Proteins secreted into serum-free conditioned medium by human umbilical vein endothelial cells (rows 1–172 of 3107)

Near-confluent umbilical vein endothelial cells were washed and kept in serum-free medium for six hours, which avoids swamping the sample with serum albumin. The conditioned medium was then collected and concentrated for gel-based label-free proteomics. The aim was to see whether vimentin, normally regarded as an intracellular filament protein, is released from the cells; the study reports that endothelial cells do secrete it, through a type III unconventional secretion route.

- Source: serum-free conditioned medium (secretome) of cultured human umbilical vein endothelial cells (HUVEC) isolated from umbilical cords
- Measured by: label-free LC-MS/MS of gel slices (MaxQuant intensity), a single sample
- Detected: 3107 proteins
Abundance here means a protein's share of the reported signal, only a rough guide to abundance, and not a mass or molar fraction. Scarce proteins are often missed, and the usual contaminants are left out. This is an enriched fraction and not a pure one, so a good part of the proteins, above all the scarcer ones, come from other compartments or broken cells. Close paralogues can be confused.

1. THBS1 Thrombospondin-1 [P07996] [6.4%, annotated in: secreted and cell surface]
2. SERPINE1 Plasminogen activator inhibitor 1 [P05121] [4.8%, annotated in: secreted]
3. VIM Vimentin [P08670] [4.1%, annotated in: cytoplasm and cytoskeleton]
4. FN1 Fibronectin [P02751] [3.4%, annotated in: secreted and extracellular space]
5. ACTB Actin, cytoplasmic 1 [P60709] [2.5%, annotated in: cytoplasm and cytoskeleton]
6. GAPDH Glyceraldehyde-3-phosphate dehydrogenase [P04406] [2.2%, annotated in: cytoplasm and cytosol]
7. SPARC SPARC [P09486] [1.7%, annotated in: secreted and extracellular space]
8. CCN2 CCN family member 2 [P29279] [1.3%, annotated in: secreted and extracellular space]
9. ENO1 Alpha-enolase [P06733] [1.3%, annotated in: cytoplasm and cell membrane]
10. EFEMP1 EGF-containing fibulin-like extracellular matrix protein 1 [Q12805] [1.3%, annotated in: secreted and extracellular space]
11. IGFBP7 Insulin-like growth factor-binding protein 7 [Q16270] [1.3%, annotated in: secreted]
12. FLNB Filamin-B [O75369] [1.3%, annotated in: cytoplasm and cell cortex]
13. ANXA2/ANXA2P2 Annexin A2 [P07355] [1.1%, annotated in: secreted and extracellular space]
14. MMP1 Interstitial collagenase [P03956] [1%, annotated in: secreted and extracellular space]
15. HSPA8 Heat shock cognate 71 kDa protein [P11142] [0.94%, annotated in: cytoplasm and melanosome]
16. FLNA Filamin-A [P21333] [0.87%, annotated in: cytoplasm and cell cortex]
17. HSPG2 Basement membrane-specific heparan sulfate proteoglycan core protein [P98160] [0.81%, annotated in: secreted and extracellular space]
18. MSN Moesin [P26038] [0.8%, annotated in: cell membrane and cytoplasm]
19. ALDOA Fructose-bisphosphate aldolase A [P04075] [0.76%, annotated in: cytoplasm and myofibril]
20. PKM Pyruvate kinase PKM [P14618] [0.75%, annotated in: cytoplasm and nucleus]
21. MYH9 Myosin-9 [P35579] [0.74%, annotated in: cytoplasm and cytoskeleton]
22. BGN Biglycan [P21810] [0.73%, annotated in: secreted and extracellular space]
23. EEF2 Elongation factor 2 [P13639] [0.73%, annotated in: cytoplasm and nucleus]
24. ACTN4 Alpha-actinin-4 [O43707] [0.71%, annotated in: nucleus and cytoplasm]
25. VWF von Willebrand factor [P04275] [0.7%, annotated in: secreted and extracellular space]
26. EEF1A1/EEF1A1P5 Elongation factor 1-alpha 1 [P68104] [0.7%, annotated in: cytoplasm and nucleus]
27. FSTL1 Follistatin-related protein 1 [Q12841] [0.69%, annotated in: secreted]
28. HSP90AA1 Heat shock protein HSP 90-alpha [P07900] [0.68%, annotated in: nucleus and cytoplasm]
29. FBN1 Fibrillin-1 [P35555] [0.67%, annotated in: secreted and extracellular space]
30. PTX3 Pentraxin-related protein PTX3 [P26022] [0.66%, annotated in: secreted]
31. PLOD2 Procollagen-lysine,2-oxoglutarate 5-dioxygenase 2 [O00469] [0.63%, annotated in: rough endoplasmic reticulum membrane]
32. LDHA L-lactate dehydrogenase A chain [P00338] [0.62%, annotated in: cytoplasm]
33. PGK1 Phosphoglycerate kinase 1 [P00558] [0.57%, annotated in: cytoplasm and cytosol]
34. QSOX1 Sulfhydryl oxidase 1 [O00391] [0.54%, annotated in: Golgi and secreted]
35. LMNA Prelamin-A/C [P02545] [0.54%, annotated in: nucleus and nucleoplasm]
36. HSP90AB1 Heat shock protein HSP 90-beta [P08238] [0.53%, annotated in: cytoplasm and melanosome]
37. PPIA Peptidyl-prolyl cis-trans isomerase A [P62937] [0.51%, annotated in: cytoplasm and secreted]
38. PRDX1 Peroxiredoxin-1 [Q06830] [0.5%, annotated in: cytoplasm and melanosome]
39. ANXA1 Annexin A1 [P04083] [0.49%, annotated in: nucleus and cytoplasm]
40. CFL1 Cofilin-1 [P23528] [0.48%, annotated in: nucleus and cytoplasm]
41. ACTN1 Alpha-actinin-1 [P12814] [0.47%, annotated in: cytoplasm and cytoskeleton]
42. ANXA5 Annexin A5 [P08758] [0.45%]
43. YWHAZ 14-3-3 protein zeta/delta [P63104] [0.44%, annotated in: cytoplasm and melanosome]
44. LDHB L-lactate dehydrogenase B chain [P07195] [0.44%, annotated in: cytoplasm and mitochondrion]
45. PFN1 Profilin-1 [P07737] [0.44%, annotated in: cytoplasm and cytoskeleton]
46. TAGLN Transgelin [Q01995] [0.43%, annotated in: cytoplasm]
47. TPI1 Triosephosphate isomerase [P60174] [0.41%, annotated in: cytoplasm]
48. YWHAE 14-3-3 protein epsilon [P62258] [0.4%, annotated in: nucleus and cytoplasm]
49. GDI2 Rab GDP dissociation inhibitor beta [P50395] [0.39%, annotated in: cytoplasm and membrane]
50. TUBA1B Tubulin alpha-1B chain [P68363] [0.39%, annotated in: cytoplasm and cytoskeleton]
51. TXNDC5 Thioredoxin domain-containing protein 5 [Q8NBS9] [0.38%, annotated in: endoplasmic reticulum]
52. MMP2 72 kDa type IV collagenase [P08253] [0.38%, annotated in: secreted and extracellular space]
53. VCL Vinculin [P18206] [0.38%, annotated in: cell membrane and cell junction]
54. LTBP2 Latent-transforming growth factor beta-binding protein 2 [Q14767] [0.37%, annotated in: secreted and extracellular space]
55. TLN1 Talin-1 [Q9Y490] [0.37%, annotated in: cell projection and ruffle membrane]
56. PLEC Plectin [Q15149] [0.36%, annotated in: cytoplasm and cytoskeleton]
57. TAGLN2 Transgelin-2 [P37802] [0.35%]
58. HSPA5 Endoplasmic reticulum chaperone BiP [P11021] [0.35%, annotated in: endoplasmic reticulum and melanosome]
59. PLS3 Plastin-3 [P13797] [0.32%, annotated in: cytoplasm]
60. P4HB Protein disulfide-isomerase [P07237] [0.31%, annotated in: endoplasmic reticulum and melanosome]
61. WDR1 WD repeat-containing protein 1 [O75083] [0.31%, annotated in: cytoplasm and cytoskeleton]
62. LAMB1 Laminin subunit beta-1 [P07942] [0.31%, annotated in: secreted and extracellular space]
63. FSCN1 Fascin [Q16658] [0.3%, annotated in: cytoplasm and cytosol]
64. KRT7 Keratin, type II cytoskeletal 7 [P08729] [0.3%, annotated in: cytoplasm]
65. CAP1 Adenylyl cyclase-associated protein 1 [Q01518] [0.3%, annotated in: cell membrane]
66. LGALS1 Galectin-1 [P09382] [0.29%, annotated in: secreted and extracellular space]
67. SPOCK1 Testican-1 [Q08629] [0.29%, annotated in: secreted and extracellular space]
68. CLTC Clathrin heavy chain 1 [Q00610] [0.29%, annotated in: cytoplasmic vesicle membrane and membrane]
69. TGFBI Transforming growth factor-beta-induced protein ig-h3 [Q15582] [0.28%, annotated in: secreted and extracellular space]
70. TXNRD1 Thioredoxin reductase 1, cytoplasmic [Q16881] [0.28%, annotated in: cytoplasm and nucleus]
71. LAMC1 Laminin subunit gamma-1 [P11047] [0.28%, annotated in: secreted and extracellular space]
72. TPM1 Tropomyosin alpha-1 chain [P09493] [0.27%, annotated in: cytoplasm and cytoskeleton]
73. TKT Transketolase [P29401] [0.27%]
74. TPM3 Tropomyosin alpha-3 chain [P06753] [0.27%, annotated in: cytoplasm and cytoskeleton]
75. PXDN Peroxidasin homolog [Q92626] [0.26%, annotated in: secreted and extracellular space]
76. PDIA3 Protein disulfide-isomerase A3 [P30101] [0.25%, annotated in: endoplasmic reticulum and melanosome]
77. PSAP Prosaposin [P07602] [0.25%, annotated in: lysosome and secreted]
78. CLIC1 Chloride intracellular channel protein 1 [O00299] [0.24%, annotated in: nucleus and cytoplasm]
79. NME2 Nucleoside diphosphate kinase B [P22392] [0.24%, annotated in: cytoplasm and cell projection]
80. HSP90B1 Endoplasmin [P14625] [0.23%, annotated in: endoplasmic reticulum and sarcoplasmic reticulum lumen]
81. EEF1G Elongation factor 1-gamma [P26641] [0.23%]
82. SERPINH1 Serpin H1 [P50454] [0.23%, annotated in: endoplasmic reticulum]
83. GSTP1 Glutathione S-transferase P [P09211] [0.23%, annotated in: cytoplasm and mitochondrion]
84. LOXL2 Lysyl oxidase homolog 2 [Q9Y4K0] [0.23%, annotated in: secreted and extracellular space]
85. POSTN Periostin [Q15063] [0.22%, annotated in: Golgi and secreted]
86. CFH Complement factor H [P08603] [0.22%, annotated in: secreted]
87. MDH2 Malate dehydrogenase, mitochondrial [P40926] [0.22%, annotated in: mitochondrion]
88. LAMA4 Laminin subunit alpha-4 [Q16363] [0.21%, annotated in: secreted and extracellular space]
89. TIMP1 Metalloproteinase inhibitor 1 [P01033] [0.21%, annotated in: secreted]
90. CPA4 Carboxypeptidase A4 [Q9UI42] [0.2%, annotated in: secreted]
91. HNRNPA2B1 Heterogeneous nuclear ribonucleoproteins A2/B1 [P22626] [0.2%, annotated in: nucleus and nucleoplasm]
92. SPTAN1 Spectrin alpha chain, non-erythrocytic 1 [Q13813] [0.2%, annotated in: cytoplasm and cytoskeleton]
93. PA2G4 Proliferation-associated protein 2G4 [Q9UQ80] [0.2%, annotated in: cytoplasm and nucleus]
94. EIF4A1 Eukaryotic initiation factor 4A-I [P60842] [0.19%, annotated in: cytoplasm and perinuclear region]
95. ACTA1/ACTC1/ACTG2/… Actin, alpha skeletal muscle [P68133] [0.19%, annotated in: cytoplasm and cytoskeleton]
96. CALR Calreticulin [P27797] [0.19%, annotated in: endoplasmic reticulum and cytoplasm]
97. CTSB Cathepsin B [P07858] [0.19%, annotated in: lysosome and melanosome]
98. TPM4 Tropomyosin alpha-4 chain [P67936] [0.19%, annotated in: cytoplasm and cytoskeleton]
99. CLU Clusterin [P10909] [0.19%, annotated in: secreted and cytoplasm]
100. PPIB Peptidyl-prolyl cis-trans isomerase B [P23284] [0.18%, annotated in: virion and endoplasmic reticulum]
101. KRT18 Keratin, type I cytoskeletal 18 [P05783] [0.17%, annotated in: nucleus and cytoplasm]
102. TUBB2A/TUBB2B Tubulin beta-2A chain [Q13885] [0.17%, annotated in: cytoplasm and cytoskeleton]
103. CCT8 T-complex protein 1 subunit theta [P50990] [0.17%, annotated in: cytoplasm and cytoskeleton]
104. CCN1 CCN family member 1 [O00622] [0.17%, annotated in: secreted]
105. AHSA1 Activator of 90 kDa heat shock protein ATPase homolog 1 [O95433] [0.17%, annotated in: cytoplasm and cytosol]
106. PNP Purine nucleoside phosphorylase [P00491] [0.17%, annotated in: cytoplasm]
107. EIF5A/EIF5AL1/EIF5A2 Eukaryotic translation initiation factor 5A-1 [P63241] [0.17%, annotated in: cytoplasm and nucleus]
108. SPTBN1 Spectrin beta chain, non-erythrocytic 1 [Q01082] [0.16%, annotated in: cytoplasm and cytoskeleton]
109. MMRN1 Multimerin-1 [Q13201] [0.16%, annotated in: secreted]
110. DPYSL3 Dihydropyrimidinase-related protein 3 [Q14195] [0.16%, annotated in: cytoplasm and cell projection]
111. ARPC2 Actin-related protein 2/3 complex subunit 2 [O15144] [0.15%, annotated in: cytoplasm and cytoskeleton]
112. GPI Glucose-6-phosphate isomerase [P06744] [0.15%, annotated in: cytoplasm and secreted]
113. IQGAP1 Ras GTPase-activating-like protein IQGAP1 [P46940] [0.15%, annotated in: cell membrane and nucleus]
114. ACTR3 Actin-related protein 3 [P61158] [0.15%, annotated in: cytoplasm and cytoskeleton]
115. UCHL1 Ubiquitin carboxyl-terminal hydrolase isozyme L1 [P09936] [0.15%, annotated in: cytoplasm and endoplasmic reticulum]
116. ANXA3 Annexin A3 [P12429] [0.14%]
117. PDIA4 Protein disulfide-isomerase A4 [P13667] [0.14%, annotated in: endoplasmic reticulum and melanosome]
118. UBA1 Ubiquitin-like modifier-activating enzyme 1 [P22314] [0.14%, annotated in: cytoplasm and mitochondrion]
119. COL12A1 Collagen alpha-1(XII) chain [Q99715] [0.14%, annotated in: secreted and extracellular space]
120. HHIP Hedgehog-interacting protein [Q96QV1] [0.14%, annotated in: cell membrane and secreted]
121. TUBB4B Tubulin beta-4B chain [P68371] [0.14%, annotated in: cytoplasm and cytoskeleton]
122. SRGN Serglycin [P10124] [0.13%, annotated in: cytoplasmic granule and cytolytic granule]
123. TGFB2 Transforming growth factor beta-2 proprotein [P61812] [0.13%, annotated in: secreted and extracellular space]
124. YWHAB 14-3-3 protein beta/alpha [P31946] [0.13%, annotated in: cytoplasm and melanosome]
125. GOT2 Aspartate aminotransferase, mitochondrial [P00505] [0.13%, annotated in: mitochondrion and cell membrane]
126. AHCY Adenosylhomocysteinase [P23526] [0.13%, annotated in: cytoplasm and melanosome]
127. TALDO1 Transaldolase [P37837] [0.13%, annotated in: nucleus and cytoplasm]
128. TIMP2 Metalloproteinase inhibitor 2 [P16035] [0.13%, annotated in: secreted]
129. CLSTN1 Calsyntenin-1 [O94985] [0.13%, annotated in: postsynaptic cell membrane and endoplasmic reticulum]
130. TCP1 T-complex protein 1 subunit alpha [P17987] [0.12%, annotated in: cytoplasm and cytosol]
131. PGAM1 Phosphoglycerate mutase 1 [P18669] [0.12%]
132. MDH1 Malate dehydrogenase, cytoplasmic [P40925] [0.12%, annotated in: cytoplasm and cytosol]
133. NUCB1 Nucleobindin-1 [Q02818] [0.12%, annotated in: Golgi and cytoplasm]
134. HNRNPA1/HNRNPA1L2 Heterogeneous nuclear ribonucleoprotein A1 [P09651] [0.12%, annotated in: nucleus and cytoplasm]
135. DDX39B Spliceosome RNA helicase DDX39B [Q13838] [0.12%, annotated in: nucleus and cytoplasm]
136. RNH1 Ribonuclease inhibitor [P13489] [0.12%, annotated in: cytoplasm and nucleus]
137. FLNC Filamin-C [Q14315] [0.12%, annotated in: cytoplasm and membrane]
138. YWHAG 14-3-3 protein gamma [P61981] [0.12%, annotated in: cytoplasm and cytosol]
139. SFN 14-3-3 protein sigma [P31947] [0.12%, annotated in: cytoplasm and nucleus]
140. PROCR Endothelial protein C receptor [Q9UNN8] [0.11%, annotated in: membrane]
141. CAPZB F-actin-capping protein subunit beta [P47756] [0.11%, annotated in: cytoplasm and cytoskeleton]
142. HTRA1 Serine protease HTRA1 [Q92743] [0.11%, annotated in: cell membrane and secreted]
143. ARHGDIA Rho GDP-dissociation inhibitor 1 [P52565] [0.11%, annotated in: cytoplasm]
144. SDF4 45 kDa calcium-binding protein [Q9BRK5] [0.11%, annotated in: Golgi and cytoplasm]
145. ACTR2 Actin-related protein 2 [P61160] [0.11%, annotated in: cytoplasm and cytoskeleton]
146. ALDH1A1 Aldehyde dehydrogenase 1A1 [P00352] [0.11%, annotated in: cytoplasm and cytosol]
147. CTSZ Cathepsin Z [Q9UBR2] [0.11%, annotated in: lysosome]
148. PLOD1 Procollagen-lysine,2-oxoglutarate 5-dioxygenase 1 [Q02809] [0.11%, annotated in: rough endoplasmic reticulum membrane]
149. PGD 6-phosphogluconate dehydrogenase, decarboxylating [P52209] [0.11%, annotated in: cytoplasm]
150. CCT4 T-complex protein 1 subunit delta [P50991] [0.11%, annotated in: cytoplasm and melanosome]
151. CCT5 T-complex protein 1 subunit epsilon [P48643] [0.11%, annotated in: cytoplasm and cytoskeleton]
152. CSRP1 Cysteine and glycine-rich protein 1 [P21291] [0.1%, annotated in: nucleus]
153. MYL6 Myosin light polypeptide 6 [P60660] [0.1%]
154. RACK1 Small ribosomal subunit protein RACK1 [P63244] [0.1%, annotated in: cell membrane and cytoplasm]
155. RPL10A Large ribosomal subunit protein uL1 [P62906] [0.1%, annotated in: cytoplasm]
156. CALU Calumenin [O43852] [0.1%, annotated in: endoplasmic reticulum and Golgi]
157. PARK7 Parkinson disease protein 7 [Q99497] [0.1%, annotated in: cell membrane and cytoplasm]
158. CCT7 T-complex protein 1 subunit eta [Q99832] [0.1%, annotated in: cytoplasm]
159. HSPA6/HSPA7 Heat shock 70 kDa protein 6 [P17066] [0.099%]
160. CALD1 Caldesmon [Q05682] [0.098%, annotated in: cytoplasm and cytoskeleton]
161. CRIM1 Cysteine-rich motor neuron 1 protein [Q9NZV1] [0.097%, annotated in: secreted and cell membrane]
162. RAN GTP-binding nuclear protein Ran [P62826] [0.095%, annotated in: nucleus and cytoplasm]
163. HNRNPK Heterogeneous nuclear ribonucleoprotein K [P61978] [0.095%, annotated in: cytoplasm and nucleus]
164. NCL Nucleolin [P19338] [0.094%, annotated in: nucleus and nucleolus]
165. KPNB1 Importin subunit beta-1 [Q14974] [0.094%, annotated in: cytoplasm and nucleus]
166. HNRNPD Heterogeneous nuclear ribonucleoprotein D0 [Q14103] [0.093%, annotated in: nucleus and cytoplasm]
167. COTL1 Coactosin-like protein [Q14019] [0.093%, annotated in: cytoplasm and cytoskeleton]
168. YWHAQ 14-3-3 protein theta [P27348] [0.093%, annotated in: cytoplasm]
169. CLIC4 Chloride intracellular channel protein 4 [Q9Y696] [0.091%, annotated in: cytoplasm and cytoskeleton]
170. CCT2 T-complex protein 1 subunit beta [P78371] [0.091%, annotated in: cytoplasm]
171. CDH2 Cadherin-2 [P19022] [0.088%, annotated in: cell membrane and sarcolemma]
172. CORO1C Coronin-1C [Q9ULV4] [0.087%, annotated in: cell membrane and cell projection]

Matricellular and secreted proteins make up much of the top of the list: thrombospondin-1, plasminogen activator inhibitor 1, fibronectin, SPARC, CCN2, IGFBP7, von Willebrand factor and pentraxin-3. Vimentin ranks among the most abundant proteins, together with cytoplasmic proteins such as actin, GAPDH and enolase. Those cytoplasmic proteins lack signal peptides, so they could reach the medium through unconventional secretion or by leaking from damaged cells.